# Homo sapiens Mediator of RNA polymerase II transcription subunit 8 (MED8)

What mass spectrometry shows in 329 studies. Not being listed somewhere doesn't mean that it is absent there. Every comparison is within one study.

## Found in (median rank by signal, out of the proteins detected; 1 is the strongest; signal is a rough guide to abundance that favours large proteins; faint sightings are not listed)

- prostate cancer cells; #1700 of 9600 (1 study)
- hESC-derived organoids; #1700 of 7200 (1 study)
- T-ALL cells; #2300 of 7500 (1 study)
- BeWo b30 cells; #1800 of 4000 (1 study)
- N/TERT-1 keratinocytes; #2400 of 6900 (1 study)
- OPM-2 cells; #2800 of 8100 (1 study)
- A2780 cells; #2100 of 4800 (2 studies, 1500 to 2800)
- LP-1 cells; #2800 of 8100 (1 study)
- UM-UC-3 cells; #2300 of 5200 (1 study)
- QBI-293 cells; #2700 of 7000 (1 study)
- SEM cells; #3000 of 8100 (1 study)
- MEG-01 cells; #2800 of 7300 (2 studies, 1400 to 4200)
- iPSC-derived midbrain progenitor cells; #2700 of 6700 (1 study)
- JJN-3 cells; #3100 of 8400 (1 study)
- NCI-H929 cells; #3100 of 8500 (1 study)
- stem cell-derived islets; #2300 of 4700 (1 study)
- HSC-6 cells; #1900 of 3200 (1 study)
- Ramos cells; #2800 of 6800 (1 study)
- lymphoma cell lines; #3300 of 9100 (1 study)
- iPSC-derived cardiomyocytes; #3600 of 11000 (1 study)
- neutrophils; #2100 of 3800 (2 studies, 810 to 3400)
- T2 cells; #2400 of 4700 (1 study)
- BE(2)-C cells; #3000 of 7400 (1 study)
- MD55A3 cells; #3200 of 7700 (1 study)
- Ewing sarcoma xenograft tumors (Homo sapiens with Mus musculus); #2700 of 5600 (1 study)
- EBC-1 cells; #2600 of 5000 (2 studies, 2000 to 3200)
- DLD-1 cells; #3500 of 8900 (3 studies, 2500 to 5500)
- soleus muscle; #2800 of 5800 (1 study)
- RKO cells; #3200 of 7300 (3 studies, 2500 to 3600)
- GP2d cells; #2900 of 6200 (1 study)
- HaCaT cells (Homo sapiens with Human alphaherpesvirus 1); #2800 of 5800 (1 study)
- Calu-3 cells; #3200 of 7400 (1 study)
- 2-cell embryo; #2900 of 6100 (1 study)
- iPSC-derived neural cells; #3500 of 8300 (1 study)
- Caco-2 cells (Homo sapiens with Severe acute respiratory syndrome coronavirus 2); #3300 of 7400 (1 study)
- SNU-C5 cells (Homo sapiens with Escherichia coli); #3700 of 9100 (1 study)
- NCI-H1568 cells; #3300 of 7200 (1 study)
- RC-K8 cells; #3500 of 7800 (1 study)
- DAOY cells; #3300 of 7000 (1 study)
- Caco-2 cells; #3400 of 7400 (1 study)
- MM.1S cells; #3300 of 6800 (5 studies, 2300 to 4800)
- 143B cells; #2700 of 4500 (1 study)
- Mast97 cells; #3800 of 8700 (1 study)
- KYSE-270 cells; #3700 of 8300 (1 study)
- germinal vesicle oocytes; #3100 of 6000 (1 study)
- fibroblasts (Homo sapiens with Human betaherpesvirus 5); #3300 of 6900 (1 study)
- neurons; #3100 of 5800 (1 study)
- SNU-C5 cells; #3600 of 8000 (1 study)
- HK-2 cells (Homo sapiens with Severe acute respiratory syndrome coronavirus 2); #2700 of 4300 (1 study)
- KMS-34 cells; #2800 of 4700 (1 study)
- A375 cells; #3400 of 6500 (6 studies, 2900 to 5000)
- HMC3 cells; #3800 of 8100 (2 studies, 3200 to 4300)
- iPSC-derived cardiac cells; #3500 of 6800 (1 study)
- MDA-MB-231 cells; #3500 of 6600 (9 studies, middle half 2800 to 3700)
- HAP1 cells; #3600 of 7100 (7 studies, 3300 to 5200)
- double-positive cells; #3300 of 5800 (1 study)
- AGS cells; #3100 of 5200 (2 studies, 2900 to 3300)
- HT-1080 cells; #3600 of 6900 (2 studies, 3400 to 3800)
- SK-MEL-147 cells; #3900 of 8000 (1 study)
- naive pluripotent stem cells; #2800 of 4300 (1 study)
- MAST109 cells; #4100 of 8700 (1 study)
- HFFF-TERT fibroblasts (Homo sapiens with Human betaherpesvirus 5); #3800 of 7800 (1 study)
- induced neurons; #3800 of 7800 (2 studies, 2200 to 5500)
- MOLT-4 cells; #3200 of 5600 (2 studies, 3200 to 3300)
- telencephalic organoids; #3400 of 5900 (1 study)
- GSC456 glioblastoma stem cells; #3700 of 7000 (1 study)
- cancer cell lines; #3700 of 6900 (2 studies, 3000 to 4300)
- AMO-1 cells; #3200 of 5300 (1 study)
- AC16 cells; #3600 of 6500 (2 studies, 3500 to 3600)
- PANC-1 cells; #3900 of 7800 (3 studies, 2200 to 4600)
- THP-1 cells; #3500 of 6300 (4 studies, 2700 to 4200)
- 1BR3-hTERT cells; #3900 of 7400 (1 study)
- iPSC-derived neuronal cells; #3900 of 7600 (1 study)
- SU.86.86 cells; #4000 of 7900 (1 study)
- 1321N1 cells; #4700 of 11000 (1 study)
- UT-7 cells; #3500 of 5900 (1 study)
- OCI-Ly1 cells; #4100 of 7900 (1 study)
- ovarian clear cell carcinoma cells; #3600 of 6100 (1 study)
- HaCaT cells; #4200 of 8400 (3 studies, 2600 to 5900)
- A431 cells; #4100 of 8000 (2 studies, 3500 to 4700)
- KCNR cells; #4300 of 8700 (1 study)
- testis; #3500 of 5700 (1 study)
- hTERT RPE-1 cells; #3900 of 7100 (1 study)
- neural progenitor cells; #3800 of 6700 (2 studies, 3000 to 4500)
- SH-SY5Y cells; #4200 of 8100 (8 studies, middle half 3300 to 4600)
- WM239A cells; #3900 of 7200 (1 study)
- OVCAR-3 cells; #4300 of 8700 (2 studies, 4100 to 4500)
- cultured breast cell line; #3900 of 6900 (1 study)
- U1 cells (Homo sapiens with Human immunodeficiency virus 1); #3800 of 6400 (1 study)
- U-937 cells; #3800 of 6400 (3 studies, 3600 to 3800)
- CD34+ hematopoietic stem/progenitor cells; #3900 of 7000 (1 study)
- LPS141 cells; #4300 of 8200 (1 study)
- BLM cells; #4200 of 7700 (1 study)
- HPAC cells; #3700 of 6100 (1 study)
- 293T cells (Homo sapiens with Severe acute respiratory syndrome coronavirus 2); #4100 of 7600 (1 study)
- gastric cancer cell lines; #4100 of 7500 (1 study)
- U2OS cells; #4200 of 7800 (6 studies, 3200 to 5400)
- Huh7 cells (Homo sapiens with Severe acute respiratory syndrome coronavirus 2); #4100 of 7600 (1 study)
- VCaP cells; #3800 of 6300 (2 studies)
- HCT116 cells; #3900 of 6700 (13 studies, middle half 3700 to 4400)
- Kasumi-1 cells; #3500 of 5200 (2 studies, 3000 to 3900)
- COR-L24 cells; #4400 of 8500 (1 study)
- renal proximal tubular epithelial cells (Homo sapiens with BK polyomavirus); #3800 of 6400 (1 study)
- Huh7 cells; #4200 of 7600 (7 studies, 3900 to 5500)
- MEL202 R625G-DEG cells; #4300 of 7900 (1 study)
- RS4;11 cells; #3700 of 5800 (1 study)
- 22Rv1 cells; #3400 of 5100 (3 studies, 2400 to 4600)
- 293T cells; #4200 of 7600 (1 study)
- SW1990 cells; #4100 of 7000 (1 study)
- NCI-H2030 cells; #4300 of 7900 (1 study)
- bone marrow plasma cells; #3800 of 5900 (1 study)
- Jurkat cells; #4100 of 7100 (8 studies, middle half 3900 to 4300)
- peripheral blood leukemia cells; #3700 of 5700 (2 studies, 3500 to 3900)
- MCF7 and T47D cells; #4200 of 7400 (1 study)
- ARPE-19 cells; #4500 of 8300 (1 study)
- induced pluripotent stem cells; #4400 of 7800 (7 studies, 2900 to 5300)
- renal proximal tubular epithelial cells; #3900 of 6400 (1 study)
- embryoid bodies; #4200 of 7200 (1 study)
- T47D cells; #3800 of 5900 (3 studies, 3500 to 4500)
- HEK293T cells; #3900 of 6300 (17 studies, middle half 3400 to 4200)
- fibroblasts; #4200 of 7200 (2 studies, 4100 to 4300)
- AsPC-1 cells; #4100 of 6700 (1 study)
- A549 cells; #4400 of 8000 (7 studies, 2300 to 5700)
- SW480 cells; #4300 of 7400 (6 studies, 2700 to 4900)
- MV4-11 cells; #4000 of 6600 (2 studies, 2500 to 5600)
- SD-1 cells; #3800 of 5700 (1 study)
- TEX cells; #4100 of 6800 (1 study)
- HEK293 cells; #4200 of 7200 (17 studies, middle half 3700 to 4600)
- mesenchymal stem cells; #4200 of 7200 (2 studies, 4100 to 4400)
- TIG-3 cells; #4100 of 6700 (1 study)
- GAMG cells; #4300 of 7400 (1 study)
- HL-60 cells; #3800 of 5700 (1 study)
- leukemic stem/progenitor cells; #4500 of 7800 (1 study)
- peripheral blood mononuclear cells; #3900 of 5900 (1 study)
- Calu-3 cells (Homo sapiens with Severe acute respiratory syndrome coronavirus 2); #4400 of 7400 (2 studies, 3500 to 5200)
- NCI-H1975 cells; #4500 of 7900 (1 study)
- valve interstitial cells; #4400 of 7600 (1 study)
- OECM-1 cells; #4100 of 6700 (1 study)
- MRC-5 cells (Homo sapiens with Simian adenovirus Y25 with Severe acute respiratory syndrome coronavirus 2); #3900 of 5900 (1 study)
- EOL-1 cells; #3900 of 5900 (1 study)
- MDA-MB-468 cells; #4800 of 8800 (2 studies, 3600 to 5900)
- MCF7 cells; #4500 of 7800 (9 studies, middle half 4300 to 5200)
- HMy2.C1R cells; #4500 of 7700 (1 study)
- D283 Med cells; #5000 of 9600 (1 study)
- T-REx-293 cells; #4800 of 8900 (1 study)
- embryonic stem cells; #4800 of 9000 (3 studies, 3400 to 6000)
- Merkel cell carcinoma xenograft tumor (Homo sapiens with Mus musculus); #5300 of 11000 (1 study)
- DKFZ-BT40 cells; #3900 of 5600 (1 study)
- skin fibroblasts; #4400 of 7300 (2 studies, 3400 to 5400)
- MDA-MB-231-LM2 cells; #3900 of 5600 (1 study)
- K029A cells; #4200 of 6600 (1 study)
- U-87 MG cells; #4600 of 7900 (2 studies, 4400 to 4700)
- HFFF2 cells (Homo sapiens with Human betaherpesvirus 5); #4300 of 6800 (1 study)
- ovarian tumor; #4900 of 8900 (1 study)
- MCF10A cells; #4500 of 7400 (3 studies, 3800 to 5300)
- HepG2 cells; #4700 of 8000 (6 studies, 3200 to 6000)
- jejunal enteroids; #4300 of 6700 (1 study)
- HT-29 cells; #5000 of 9100 (3 studies, 2000 to 6200)
- pancreatic tumor; #4800 of 8200 (2 studies, 4400 to 5100)
- NALM-6 cells; #4700 of 8100 (1 study)
- AML cells; #4000 of 5800 (2 studies, 3900 to 4100)
- glioblastoma cells; #4500 of 7200 (1 study)
- OVCAR-8 cells; #4100 of 6000 (1 study)
- NB4 cells; #4100 of 6000 (1 study)
- LS1034 cells; #4700 of 7900 (1 study)
- trophectoderm-like cells; #4900 of 8600 (1 study)
- MIA PaCa-2 cells; #4400 of 7000 (3 studies, 2900 to 5500)
- SUM159PT cells; #4400 of 6800 (2 studies, 4000 to 4800)
- synovial membrane; #4400 of 7000 (1 study)
- Flp-In 293 cells; #4700 of 7700 (1 study)
- neural stem cells; #4900 of 8400 (2 studies, 4300 to 5500)
- A549 cells (Homo sapiens with Influenza A virus); #4900 of 8600 (1 study)
- H441 cells; #4700 of 7700 (2 studies, 4600 to 4900)
- patient-derived tumoroids; #4400 of 6600 (1 study)
- MRC-5 cells; #4100 of 5900 (1 study)
- K562 cells; #4600 of 7300 (10 studies, middle half 4400 to 4700)
- KG-1a cells; #4100 of 6000 (1 study)
- OCI-AML2 cells; #4200 of 6100 (1 study)
- LS180 cells; #5600 of 11000 (1 study)
- LNCaP AI cells; #4400 of 6700 (1 study)
- LNCaP cells; #5100 of 8800 (1 study)
- SK-MEL-2 cells; #4900 of 8000 (1 study)
- OCI-AML3 cells; #4200 of 6000 (1 study)
- endothelial colony forming cells; #5000 of 8300 (1 study)
- NCI-H660 cells; #5300 of 9500 (1 study)
- mobilized peripheral blood CD34+ cells; #5000 of 8300 (1 study)
- KM12 cells; #4500 of 6700 (1 study)
- PC-3 cells; #4800 of 7500 (4 studies, 3200 to 5100)
- SW620 cells; #4500 of 6800 (3 studies, 4200 to 4500)
- cholangiocytes; #4700 of 7500 (1 study)
- A549 cells (Homo sapiens with Simian adenovirus Y25 with Severe acute respiratory syndrome coronavirus 2); #4400 of 6400 (1 study)
- intestinal organoid monolayers; #4400 of 6300 (1 study)
- fibroblasts (Homo sapiens with human cytomegalovirus); #4500 of 6600 (1 study)
- A-498 cells; #4800 of 7400 (1 study)
- HUVEC; #4800 of 7500 (2 studies, 4200 to 5400)
- lentoid bodies; #5200 of 8700 (1 study)
- Ewing sarcoma cells; #4800 of 7300 (1 study)
- lung; #5500 of 9800 (2 studies, 5400 to 5700)
- LM2 cells; #4700 of 7100 (1 study)
- SNU-423 cells; #4600 of 6600 (1 study)
- osteosarcoma cells; #4800 of 7100 (1 study)
- BT-549 cells; #4900 of 7200 (2 studies, 4800 to 4900)
- colon organoids; #5000 of 7500 (1 study)
- cerebral organoids; #5000 of 7700 (2 studies, 4700 to 5300)
- brain endothelial cells; #5300 of 8500 (1 study)
- CD4+ T cells; #5100 of 7700 (1 study)
- prostate cancer organoids; #4900 of 7100 (1 study)
- melanoma cells; #5000 of 7400 (1 study)
- SK-MEL-28 cells; #6100 of 11000 (1 study)
- iPSC-derived macrophages; #5700 of 9100 (1 study)
- kidney tubular epithelial cells; #5700 of 9200 (1 study)
- aortic endothelial cells; #5600 of 8600 (1 study)
- TT cells; #5500 of 8100 (1 study)
- kidney endothelial cells; #5600 of 8500 (1 study)
- lung endothelial cells; #5700 of 8500 (1 study)
- iPSC-derived dopaminergic neurons; #5800 of 8800 (1 study)
- medulloblastoma; #5700 of 8200 (1 study)
- cardiac endothelial cells; #5800 of 8400 (1 study)
- foreskin fibroblasts; #6000 of 9000 (1 study)
- colorectal tumor; #7000 of 10000 (1 study)

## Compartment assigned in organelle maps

- nucleus; U2OS cells, NCI-H1975 cells, NCI-H2009 cells, NCI-H727 cells, Flp-In 293 cells, HEK293 cells, SGBS preadipocytes, iNeurons, CFBE41o- cells

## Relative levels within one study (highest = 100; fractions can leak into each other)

- haematopoietic and lymphoid cancer cell lines 100, bone cancer cell lines 87, urinary tract cancer cells 79, ovary cancer cell lines 78, down to thyroid cancer cells 40
- HT-29 cells 100, RKO cells 71, induced pluripotent stem cells 44
- KYSE-270 cells 100, SU.86.86 cells 98, COR-L24 cells 87, TT cells 35

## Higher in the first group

- chromatin fraction of human BLaER1 cells; ML-792 (SUMOi) vs DMSO, 24 h after induction: 2.1x (n=3)
- laser-microdissected epithelial cells from human fallopian tube lesions and high-grade serous carcinoma; invasive carcinoma vs FOXJ1-negative epithelium: 1.8x (n=6)
- human HEK293T cells; MLN4924 (2 µM, 24 h) vs DMSO: 2.1x (n=3)
- human HEK293T cells; MLN4924 vs DMSO in complete medium: 1.5x (n=4)
- human HEK293T cells; MLN4924 vs DMSO in cysteine-free medium: 1.6x (n=4)
- H9 human embryonic stem cells differentiating into induced neurons by NGN2 induction; day 4 vs day 0 of neuronal differentiation: 1.5x (n=2)
- H9 human embryonic stem cells differentiating into induced neurons by NGN2 induction; day 6 vs day 0 of neuronal differentiation: 1.6x (n=2)
- H9 human embryonic stem cells differentiating into induced neurons by NGN2 induction; day 8 vs day 0 of neuronal differentiation: 1.3x (n=2)
- H9 human embryonic stem cells differentiating into induced neurons by NGN2 induction; day 10 vs day 0 of neuronal differentiation: 1.5x (n=2)
- H9 human embryonic stem cells differentiating into induced neurons by NGN2 induction; day 12 vs day 0 of neuronal differentiation: 1.6x (n=2)
- human Ff-I01 iPSCs differentiated into hepatocyte-like cells in 2D culture; day 7 of differentiation vs day 0 iPSCs: 1.7x (n=3)
- human Ff-I01 iPSCs differentiated into hepatocyte-like cells in 2D culture; day 9 of differentiation vs day 0 iPSCs: 1.5x (n=3)
- human K029A melanoma cells; chronic BRAF-inhibitor resistant vs parental, both DMSO-treated: 1.8x (n=3)

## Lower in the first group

- human 22Rv1 prostate cancer cells vs human RWPE-1 benign prostate epithelial cells; 22Rv1 prostate cancer cells vs benign RWPE-1 cells, both in MEM: 1.6x (n=3)
- human A549-ACE2 cells; DZNep vs vehicle, mock-infected: quantified only in mock vehicle (n=4)
- human neural stem cells differentiated in culture for 14 days vs human neural stem cells in culture; 14 days of differentiation (PBS) vs undifferentiated: 1.5x (n=3)
- human HMC3 microglial cells; narciclasine (24 h) vs DMSO: 2.1x (n=3)
- human HMC3 microglial cells; Torin2 (24 h) vs DMSO: 1.6x (n=3)
- human Huh7.5 hepatoma cells transduced with lentivirus; Zika virus infection vs mock, in empty-vector control cells: 2.2x (n=4)
- human Huh7.5 hepatoma cells transduced with lentivirus; dengue virus 2 infection vs mock, in empty-vector control cells: 2.7x (n=5)
- immortalized human KM155C25 skeletal muscle satellite cells; differentiation day 4 (96 h) vs proliferating myoblasts (day -1): 1.4x (n=3)
- human LNCaP prostate cancer cells vs human RWPE-1 benign prostate epithelial cells; LNCaP prostate cancer cells vs benign RWPE-1 cells, both in MEM: 2.1x (n=3)
- human MCF7 breast cancer cells; long-term estrogen deprivation vs parental regular medium: 1.5x (n=3)
- human MDA-MB-231 breast cancer cells; palbociclib (7 days) vs DMSO, in serum-containing medium: 1.7x (n=2)
- human MDA-MB-231 breast cancer cells; palbociclib (7 days) vs DMSO, serum-free medium for the last 24 h: 1.6x (n=3)
- human MDA-MB-231 triple-negative breast cancer cells; radioresistant vs parental (radiosensitive): 2.2x (n=3)
- pancreatic cells differentiated in vitro from human embryonic stem cell line HUES8; day 59 duct-like organoids vs day 13 pancreatic progenitors: 1.5x (n=3)
- human PC3 prostate cancer cells vs human RWPE-1 benign prostate epithelial cells; PC3 prostate cancer cells vs benign RWPE-1 cells, both in MEM: 2.1x (n=3)
- human ReNcell neural stem cells differentiated into neurons; day 8 vs day 0 of neuronal induction, 2D culture: 1.5x (n=2)
- human ReNcell neural stem cells differentiated into neurons; day 18 vs day 0 of neuronal induction, 2D culture: 1.5x (n=2)
- human ReNcell neural stem cells differentiated into neurons; day 18 vs day 0 of neuronal induction, 3D culture: 1.3x (n=2)
- human RPE1 cells arrested in G1 with palbociclib; palbociclib 6 days vs 2 days: 1.3x (n=3)
- human RPE1 cells arrested in G1 with palbociclib; palbociclib alone (enlarged) vs palbociclib plus Torin1 for 6 days: 1.5x (n=3)
- human RPE1 cells arrested in G1 with palbociclib; enlarged cells vs contact-inhibited cells, both in palbociclib for 6 days: 1.3x (n=3)
- human SH-SY5Y neuroblastoma cells; FT671 vs DMSO, undifferentiated: 1.7x (n=3)
- human SU-DHL-6 diffuse large B cell lymphoma cells; EZH2 inhibitor vs DMSO: 1.6x (n=4)
- human SU-DHL-6 diffuse large B cell lymphoma cells; DOT1L inhibitor plus EZH2 inhibitor vs DMSO: 1.9x (n=4)
- human SUM159 breast cancer cells; MZ1-resistant vs parental: 1.6x (n=4)
- PMA-differentiated human THP-1 macrophages; MVA infection (4 h) vs mock-infected (4 h): 1.6x (n=2)
- PMA-differentiated human THP-1 macrophages; MVA infection (12 h) vs mock-infected (12 h): 1.8x (n=2)
- PMA-differentiated human THP-1 macrophages; MVA infection with cytosine arabinoside (12 h) vs mock-infected (12 h): 1.8x (n=2)
- PMA-differentiated human THP-1 macrophages; heat-inactivated MVA (12 h) vs mock-infected (12 h): 1.6x (n=2)

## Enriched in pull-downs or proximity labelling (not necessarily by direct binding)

- GFP-Trap pull-downs from human cells expressing GFP-RPB1; GFP-RPB1 pull-down vs blocked beads, UV-irradiated wild-type cells: quantified only in WT UV (n=4)
- anti-HA pull-downs from human cultured cells arrested in mitosis with nocodazole and treated with BI-2536; PLK1-3HA pull-down vs control pull-down: 7.4x (n=6)
- BioID streptavidin pull-downs of BirA*-GR from human Flp-In T-REx 293 cells vs streptavidin pull-downs of BirA* control from human Flp-In T-REx 293 cells; BirA*-GR pull-down vs BirA* alone, both with dexamethasone: quantified only in GR Dex (n=2)
- streptavidin pull-downs from human HCT116 cells; base-edited endogenous p53-BirA* fusion vs uncut T2A-BirA* cells (no guide RNA): 6.5x (n=3)
- streptavidin pull-downs of biotinylated proteins from human HEK293T cells; N-terminal BirA-PAX3-FOXO1 proximity labelling vs BirA alone: quantified only in N-BirA PAX3-FOXO1 (n=4)
- streptavidin pull-downs of biotinylated proteins from human HEK293T cells; C-terminal BirA-PAX3-FOXO1 proximity labelling vs BirA alone: quantified only in C-BirA PAX3-FOXO1 (n=4)
- streptavidin pull-downs of biotinylated proteins from human HEK293T cells expressing BioID-Myc constructs; BioID-Myc-EYA4 pull-down vs BioID-Myc alone: 4.2x (n=4)
- BioID streptavidin pull-downs from human HEK293T cells; TRMT112-BirA* pull-down vs eGFP-BirA*: quantified only in TRMT112 WT (n=5)
- anti-IgG, anti-CXXC1 and anti-SETD1 immunoprecipitations from human multiple myeloma cells; CXXC1 pull-down vs IgG control: quantified only in CXXC1 IP (n=4)
- streptavidin pull-downs from human U2OS cell lines stably expressing TurboID constructs; TurboID-PML wild type vs TurboID alone: quantified only in PML WT (n=3)
- anti-HA pull-downs of the chromatin fraction from human U2OS SPT6-AID cells; HA-RPB3 pull-down vs untagged control pull-down: quantified only in HA-RPB3 control (n=3)
- streptavidin pull-downs from human U2OS Flp-In T-REx cells expressing TurboID fusions, induced with tetracycline for 24 h; TurboID-TAp53β pull-down vs TurboID alone: 4.7x (n=3)
- streptavidin pull-downs from human U2OS Flp-In T-REx cells expressing TurboID fusions, induced with tetracycline for 24 h; TurboID-TAp53γ pull-down vs TurboID alone: 2.3x (n=3)
- streptavidin pull-downs from human U2OS Flp-In T-REx cells expressing TurboID fusions, induced with tetracycline for 24 h; TurboID-Δ133p53β pull-down vs TurboID alone: 2.4x (n=3)

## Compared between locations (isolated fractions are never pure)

- Homo sapiens CD4+ T cells; nucleus vs cytosol, resting cells: 2.9x higher (n=3)
- Homo sapiens foreskin fibroblasts; nuclear vs cytoplasmic fraction, mock-infected: quantified only in Nucleus mock (n=3)
- Homo sapiens HEK293F cells; nuclear fraction vs cytoplasmic fraction: quantified only in nucleus input (n=4)
- Homo sapiens; HT-29 cells vs iPSCs: 2x higher (n=3)
- Homo sapiens; hiPS cells vs HEK293 cells, both carrying inducible KRAB-dCas9: 3x lower (n=3)
- human neural stem cells; nucleus vs cytosol: 1.6x lower (n=4)
- Homo sapiens; RKO cells vs iPSCs: 1.6x higher (n=3)